Leucine rich repeat containing 37A (Lrrc37a) in Mus musculus

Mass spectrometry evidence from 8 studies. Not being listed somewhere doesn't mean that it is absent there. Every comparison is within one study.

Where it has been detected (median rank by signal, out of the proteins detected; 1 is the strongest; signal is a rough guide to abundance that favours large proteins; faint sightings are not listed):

• sperm | rank 130 of 4200 (3 studies, 76 to 230)
• testis | rank 1400 of 4000 (4 studies, 180 to 2300)
• lineage-negative bone marrow cells | rank 2600 of 4000 (1 study)